== Proteome of formalin-fixed, paraffin-embedded human primary cutaneous melanomas (rows 1–268 of 4833) ==

Archived formalin-fixed, paraffin-embedded sections of primary melanomas were digested whole and profiled by data-independent acquisition mass spectrometry. The tumours came from four histological subtypes: acral lentiginous, lentigo maligna, superficial spreading and nodular melanoma. Acral lentiginous melanoma arises on the palms, soles and nail beds, while lentigo maligna arises on sun-damaged skin. Each bulk section contains melanoma cells together with overlying epidermis, dermal stroma, blood and infiltrating immune cells.

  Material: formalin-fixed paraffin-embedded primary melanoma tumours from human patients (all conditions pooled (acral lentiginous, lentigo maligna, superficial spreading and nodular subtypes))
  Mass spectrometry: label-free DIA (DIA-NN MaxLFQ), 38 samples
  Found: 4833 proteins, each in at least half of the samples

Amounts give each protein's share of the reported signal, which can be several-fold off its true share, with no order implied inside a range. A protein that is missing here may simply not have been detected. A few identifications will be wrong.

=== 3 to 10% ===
  Actin, cytoplasmic 2 (ACTG1) [P63261]
  Histone H2AX (H2AX) [P16104]
  Hemoglobin subunit beta (HBB) [P68871]

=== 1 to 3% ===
  Albumin (ALB) [P02768]
  Neutrophil defensin 1 (DEFA1) [P59665]
  Histone H3.3 (H3-3A) [P84243]
  Histone H4 (H4C1) [P62805]
  Hemoglobin subunit alpha (HBA1) [P69905]
  Keratin, type II cytoskeletal 5 (KRT5) [P13647]
  Keratin, type I cytoskeletal 9 (KRT9) [P35527]
  Vimentin (VIM) [P08670]

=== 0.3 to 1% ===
  Annexin A2 (ANXA2) [P07355]
  Annexin A5 (ANXA5) [P08758]
  Collagen alpha-1(I) chain (COL1A1) [P02452]
  Collagen alpha-2(I) chain (COL1A2) [P08123]
  Cathepsin G (CTSG) [P08311]
  Fatty acid-binding protein 5 (FABP5) [Q01469]
  Glyceraldehyde-3-phosphate dehydrogenase (GAPDH) [P04406]
  Histone H1.3 (H1-3) [P16402]
  Histone H1.4 (H1-4) [P10412]
  Histone H2A type 1 (H2AC11/H2AC12/H2AC14) [P0C0S8]
  Histone H2B type 1-A (H2BC1) [Q96A08]
  Histone H2B type F-S (H2BC12L) [P57053]
  Heat shock protein beta-1 (HSPB1) [P04792]
  Immunoglobulin heavy constant gamma 1 (IGHG1) [P01857]
  Immunoglobulin heavy constant gamma 4 (IGHG4) [P01861]
  Immunoglobulin kappa constant (IGKC) [P01834]
  Keratin, type I cytoskeletal 14 (KRT14) [P02533]
  Keratin, type I cytoskeletal 16 (KRT16) [P08779]
  Keratin, type I cytoskeletal 17 (KRT17) [Q04695]
  Keratin, type II cytoskeletal 2 epidermal (KRT2) [P35908]
  Keratin, type II cytoskeletal 6B (KRT6B) [P04259]
  Galectin-7 (LGALS7) [P47929]
  Lysozyme C (LYZ) [P61626]
  Pyruvate kinase PKM (PKM) [P14618]
  Peroxiredoxin-1 (PRDX1) [Q06830]
  Ubiquitin-ribosomal protein eS31 fusion protein (RPS27A) [P62979]
  Protein S100-A6 (S100A6) [P06703]
  Tryptase beta-2 (TPSB2/TPSAB1) [P20231]
  Tubulin alpha-1C chain (TUBA1C) [Q9BQE3]
  Tubulin beta chain (TUBB) [P07437]
  14-3-3 protein theta (YWHAQ) [P27348]

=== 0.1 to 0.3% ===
  Fructose-bisphosphate aldolase A (ALDOA) [P04075]
  Annexin A1 (ANXA1) [P04083]
  Serum amyloid P-component (APCS) [P02743]
  Actin-related protein 2/3 complex subunit 4 (ARPC4) [P59998]
  ATP synthase F(1) complex subunit alpha, mitochondrial (ATP5F1A) [P25705]
  ATP synthase F(1) complex subunit beta, mitochondrial (ATP5F1B) [P06576]
  Calmodulin-1 (CALM1/CALM2/CALM3) [P0DP23]
  Cofilin-1 (CFL1) [P23528]
  Chymase (CMA1) [P23946]
  Collagen alpha-1(III) chain (COL3A1) [P02461]
  Collagen alpha-1(VI) chain (COL6A1) [P12109]
  Collagen alpha-2(VI) chain (COL6A2) [P12110]
  Collagen alpha-3(VI) chain (COL6A3) [P12111]
  Mast cell carboxypeptidase A (CPA3) [P15088]
  Cathepsin D (CTSD) [P07339]
  Dermatopontin (DPT) [Q07507]
  Elongation factor 1-alpha 1 (EEF1A1) [P68104]
  Alpha-enolase (ENO1) [P06733]
  Fibrillin-1 (FBN1) [P35555]
  Fibrinogen alpha chain (FGA) [P02671]
  Fibrinogen beta chain (FGB) [P02675]
  Ferritin light chain (FTL) [P02792]
  Glyceraldehyde-3-phosphate dehydrogenase, testis-specific (GAPDHS) [O14556]
  Transmembrane glycoprotein NMB (GPNMB) [Q14956]
  Gelsolin (GSN) [P06396]
  Glutathione S-transferase P (GSTP1) [P09211]
  Histone H1.0 (H1-0) [P07305]
  Histone H1.5 (H1-5) [P16401]
  Histone H2A type 2-B (H2AC21) [Q8IUE6]
  Histone H2A.Z (H2AZ1/H2AZ2) [P0C0S5]
  Histone H2B type 3-B (H2BC26) [Q8N257]
  Histone H3-7 (H3-7) [Q5TEC6]
  Hemoglobin subunit delta (HBD) [P02042]
  Heterogeneous nuclear ribonucleoprotein A1 (HNRNPA1) [P09651]
  Heterogeneous nuclear ribonucleoproteins A2/B1 (HNRNPA2B1) [P22626]
  Heterogeneous nuclear ribonucleoproteins C1/C2 (HNRNPC) [P07910]
  Heterogeneous nuclear ribonucleoprotein K (HNRNPK) [P61978]
  Haptoglobin (HP) [P00738]
  Heat shock protein HSP 90-beta (HSP90AB1) [P08238]
  Endoplasmic reticulum chaperone BiP (HSPA5) [P11021]
  Heat shock 70 kDa protein 6 (HSPA6) [P17066]
  Heat shock cognate 71 kDa protein (HSPA8) [P11142]
  Immunoglobulin heavy constant alpha 1 (IGHA1) [P01876]
  Immunoglobulin kappa variable 3-11 (IGKV3-11) [P04433]
  Immunoglobulin kappa variable 3-20 (IGKV3-20) [P01619]
  Probable non-functional immunoglobulin kappa variable 3-7 (IGKV3-7) [A0A075B6H7]
  Immunoglobulin lambda constant 3 (IGLC3) [P0DOY3]
  Keratin, type II cytoskeletal 6A (KRT6A) [P02538]
  L-lactate dehydrogenase A chain (LDHA) [P00338]
  L-lactate dehydrogenase B chain (LDHB) [P07195]
  Galectin-1 (LGALS1) [P09382]
  Galectin-3 (LGALS3) [P17931]
  Prelamin-A/C (LMNA) [P02545]
  Macrophage migration inhibitory factor (MIF) [P14174]
  Myosin light chain 6B (MYL6B) [P14649]
  Phosphatidylethanolamine-binding protein 1 (PEBP1) [P30086]
  Profilin-1 (PFN1) [P07737]
  Peptidyl-prolyl cis-trans isomerase A (PPIA) [P62937]
  Peroxiredoxin-2 (PRDX2) [P32119]
  Prothymosin alpha (PTMA) [P06454]
  Large ribosomal subunit protein uL5 (RPL11) [P62913]
  Large ribosomal subunit protein uL11 (RPL12) [P30050]
  Large ribosomal subunit protein eL13 (RPL13) [P26373]
  Large ribosomal subunit protein eL22 (RPL22) [P35268]
  Large ribosomal subunit protein uL23 (RPL23A) [P62750]
  Large ribosomal subunit protein uL15 (RPL27A) [P46776]
  Large ribosomal subunit protein eL31 (RPL31) [P62899]
  Large ribosomal subunit protein uL30 (RPL7) [P18124]
  Large ribosomal subunit protein uL2 (RPL8) [P62917]
  Small ribosomal subunit protein uS15 (RPS13) [P62277]
  Small ribosomal subunit protein uS11 (RPS14) [P62263]
  Small ribosomal subunit protein uS8 (RPS15A) [P62244]
  Small ribosomal subunit protein uS9 (RPS16) [P62249]
  Small ribosomal subunit protein uS13 (RPS18) [P62269]
  Small ribosomal subunit protein uS5 (RPS2) [P15880]
  Small ribosomal subunit protein uS10 (RPS20) [P60866]
  Small ribosomal subunit protein eS25 (RPS25) [P62851]
  Small ribosomal subunit protein eS26 (RPS26) [P62854]
  Small ribosomal subunit protein eS28 (RPS28) [P62857]
  Small ribosomal subunit protein uS3 (RPS3) [P23396]
  Small ribosomal subunit protein eS4, X isoform (RPS4X) [P62701]
  Small ribosomal subunit protein uS4 (RPS9) [P46781]
  Small ribosomal subunit protein uS2 (RPSA) [P08865]
  Protein S100-A11 (S100A11) [P31949]
  Protein S100-A4 (S100A4) [P26447]
  Protein S100-A8 (S100A8) [P05109]
  Protein S100-A9 (S100A9) [P06702]
  Serine/arginine-rich splicing factor 2 (SRSF2) [Q01130]
  Serine/arginine-rich splicing factor 3 (SRSF3) [P84103]
  Serine/arginine-rich splicing factor 4 (SRSF4) [Q08170]
  Transgelin-2 (TAGLN2) [P37802]
  Serotransferrin (TF) [P02787]
  Voltage-gated monoatomic cation channel TMEM109 (TMEM109) [Q9BVC6]
  Triosephosphate isomerase (TPI1) [P60174]
  Tropomyosin alpha-4 chain (TPM4) [P67936]
  Heat shock protein 75 kDa, mitochondrial (TRAP1) [Q12931]
  Tubulin beta-1 chain (TUBB1) [Q9H4B7]
  Tubulin beta-4A chain (TUBB4A) [P04350]
  Tubulin beta-6 chain (TUBB6) [Q9BUF5]
  14-3-3 protein zeta/delta (YWHAZ) [P63104]

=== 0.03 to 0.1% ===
  Neuroblast differentiation-associated protein AHNAK (AHNAK) [Q09666]
  Annexin A6 (ANXA6) [P08133]
  Apolipoprotein A-I (APOA1) [P02647]
  Rho GDP-dissociation inhibitor 1 (ARHGDIA) [P52565]
  ATP synthase peripheral stalk subunit d, mitochondrial (ATP5PD) [O75947]
  Calmodulin-like protein 3 (CALML3) [P27482]
  Calmodulin-like protein 5 (CALML5) [Q9NZT1]
  F-actin-capping protein subunit alpha-1 (CAPZA1) [P52907]
  Caveolae-associated protein 1 (CAVIN1) [Q6NZI2]
  Carbonyl reductase [NADPH] 3 (CBR3) [O75828]
  Chloride intracellular channel protein 1 (CLIC1) [O00299]
  Coronin-1A (CORO1A) [P31146]
  Alpha-crystallin B chain (CRYAB) [P02511]
  Cathepsin Z (CTSZ) [Q9UBR2]
  NADH-cytochrome b5 reductase 3 (CYB5R3) [P00387]
  ATP-dependent RNA helicase DDX39A (DDX39A) [O00148]
  Probable ATP-dependent RNA helicase DDX5 (DDX5) [P17844]
  Destrin (DSTN) [P60981]
  Elongation factor 1-delta (EEF1D) [P29692]
  Elongation factor 2 (EEF2) [P13639]
  Eukaryotic initiation factor 4A-II (EIF4A2) [Q14240]
  Eukaryotic initiation factor 4A-III (EIF4A3) [P38919]
  Beta-enolase (ENO3) [P13929]
  Enhancer of rudimentary homolog (ERH) [P84090]
  Fatty acid-binding protein, adipocyte (FABP4) [P15090]
  Fatty acid synthase (FASN) [P49327]
  Ubiquitin-like FUBI-ribosomal protein eS30 fusion protein (FAU) [P62861]
  Fibrinogen gamma chain (FGG) [P02679]
  Filaggrin (FLG) [P20930]
  Filamin-A (FLNA) [P21333]
  Ferritin heavy chain (FTH1) [P02794]
  Neutral alpha-glucosidase AB (GANAB) [Q14697]
  Progranulin (GRN) [P28799]
  Histone H1.2 (H1-2) [P16403]
  HLA class I histocompatibility antigen, B alpha chain (HLA-B) [P01889]
  Heterogeneous nuclear ribonucleoprotein A1-like 2 (HNRNPA1L2) [Q32P51]
  Heterogeneous nuclear ribonucleoprotein A3 (HNRNPA3) [P51991]
  Heterogeneous nuclear ribonucleoprotein D0 (HNRNPD) [Q14103]
  Heterogeneous nuclear ribonucleoprotein F (HNRNPF) [P52597]
  Heterogeneous nuclear ribonucleoprotein U (HNRNPU) [Q00839]
  Hemopexin (HPX) [P02790]
  Heat shock protein HSP 90-alpha (HSP90AA1) [P07900]
  Endoplasmin (HSP90B1) [P14625]
  Heat shock 70 kDa protein 1-like (HSPA1L) [P34931]
  Immunoglobulin heavy constant mu (IGHM) [P01871]
  Immunoglobulin heavy variable 3-74 (IGHV3-74) [A0A0B4J1X5]
  Immunoglobulin kappa variable 2-29 (IGKV2-29) [A2NJV5]
  Keratin, type I cytoskeletal 15 (KRT15) [P19012]
  Keratin, type II cytoskeletal 3 (KRT3) [P12035]
  Keratin, type II cytoskeletal 75 (KRT75) [O95678]
  Lysosome-associated membrane glycoprotein 2 (LAMP2) [P13473]
  Plastin-2 (LCP1) [P13796]
  Lamin-B1 (LMNB1) [P20700]
  Lumican (LUM) [P51884]
  Core histone macro-H2A.2 (MACROH2A2) [Q9P0M6]
  Malate dehydrogenase, mitochondrial (MDH2) [P40926]
  Microfibril-associated glycoprotein 4 (MFAP4) [P55083]
  Moesin (MSN) [P26038]
  Cytochrome c oxidase subunit 2 (MT-CO2) [P00403]
  Myosin-9 (MYH9) [P35579]
  Myosin regulatory light chain 12B (MYL12B/MYL12A) [O14950]
  Myosin light polypeptide 6 (MYL6) [P60660]
  Nucleolin (NCL) [P19338]
  Nucleoside diphosphate kinase B (NME2) [P22392]
  Poly(rC)-binding protein 1 (PCBP1) [Q15365]
  Protein disulfide-isomerase A3 (PDIA3) [P30101]
  Phosphoglycerate mutase 2 (PGAM2) [P15259]
  Phosphoglycerate kinase 1 (PGK1) [P00558]
  Phosphoglycerate kinase 2 (PGK2) [P07205]
  Melanocyte protein PMEL (PMEL) [P40967]
  Peptidyl-prolyl cis-trans isomerase B (PPIB) [P23284]
  Peroxiredoxin-6 (PRDX6) [P30041]
  Prolargin (PRELP) [P51888]
  Proteasome subunit alpha type-1 (PSMA1) [P25786]
  Ras-related protein Rab-11B (RAB11B) [Q15907]
  Ras-related C3 botulinum toxin substrate 2 (RAC2) [P15153]
  Small ribosomal subunit protein RACK1 (RACK1) [P63244]
  GTP-binding nuclear protein Ran (RAN) [P62826]
  RNA-binding protein 3 (RBM3) [P98179]
  RNA binding motif protein, X-linked-like-1 (RBMXL1) [Q96E39]
  Ribonuclease inhibitor (RNH1) [P13489]
  Large ribosomal subunit protein uL1 (RPL10A) [P62906]
  Large ribosomal subunit protein eL15 (RPL15) [P61313]
  Large ribosomal subunit protein eL18 (RPL18) [Q07020]
  Large ribosomal subunit protein eL20 (RPL18A) [Q02543]
  Large ribosomal subunit protein eL19 (RPL19) [P84098]
  Large ribosomal subunit protein uL14 (RPL23) [P62829]
  Large ribosomal subunit protein eL24 (RPL24) [P83731]
  Large ribosomal subunit protein eL29 (RPL29) [P47914]
  Large ribosomal subunit protein eL34 (RPL34) [P49207]
  Large ribosomal subunit protein eL33 (RPL35A) [P18077]
  Large ribosomal subunit protein eL36 (RPL36) [Q9Y3U8]
  Large ribosomal subunit protein eL38 (RPL38) [P63173]
  Large ribosomal subunit protein uL4 (RPL4) [P36578]
  Large ribosomal subunit protein eL6 (RPL6) [Q02878]
  Small ribosomal subunit protein uS17 (RPS11) [P62280]
  Small ribosomal subunit protein eS19 (RPS19) [P39019]
  Small ribosomal subunit protein uS12 (RPS23) [P62266]
  Small ribosomal subunit protein eS27 (RPS27) [P42677]
  Small ribosomal subunit protein eS1 (RPS3A) [P61247]
  Small ribosomal subunit protein uS7 (RPS5) [P46782]
  Small ribosomal subunit protein eS6 (RPS6) [P62753]
  Small ribosomal subunit protein eS8 (RPS8) [P62241]
  Reticulon-4 (RTN4) [Q9NQC3]
  Protein S100-A7 (S100A7) [P31151]
  Alpha-1-antichymotrypsin (SERPINA3) [P01011]
  Protein SET (SET) [Q01105]
  Splicing factor, proline- and glutamine-rich (SFPQ) [P23246]
  SH3 domain-binding glutamic acid-rich-like protein 3 (SH3BGRL3) [Q9H299]
  Solute carrier family 25 member 3 (SLC25A3) [Q00325]
  ADP/ATP translocase 2 (SLC25A5) [P05141]
  Staphylococcal nuclease domain-containing protein 1 (SND1) [Q7KZF4]
  Small nuclear ribonucleoprotein Sm D3 (SNRPD3) [P62318]
  Superoxide dismutase [Cu-Zn] (SOD1) [P00441]
  Extracellular superoxide dismutase [Cu-Zn] (SOD3) [P08294]
  Serine/arginine-rich splicing factor 1 (SRSF1) [Q07955]
  Serine/arginine-rich splicing factor 7 (SRSF7) [Q16629]
  Heterogeneous nuclear ribonucleoprotein Q (SYNCRIP) [O60506]
  Transgelin (TAGLN) [Q01995]
  Transketolase (TKT) [P29401]
  Tropomyosin alpha-3 chain (TPM3) [P06753]
  Tripeptidyl-peptidase 1 (TPP1) [O14773]
  Tubulin beta-4B chain (TUBB4B) [P68371]
  Thioredoxin (TXN) [P10599]
  Synaptic vesicle membrane protein VAT-1 homolog (VAT1) [Q99536]
  Vitronectin (VTN) [P04004]

Besides cytoplasmic actin, vimentin and histones, the most abundant proteins include epidermal keratins (KRT2, KRT5, KRT14), haemoglobin, albumin, collagen I, immunoglobulins and neutrophil and mast-cell proteins such as defensin 1, cathepsin G and tryptase. These reflect the epidermis, blood, dermis and immune infiltrate in whole sections, not the melanoma cells alone. Keratin 9, a palmoplantar keratin, fits the acral tumours, and the melanocytic glycoprotein GPNMB also ranks among the most abundant proteins.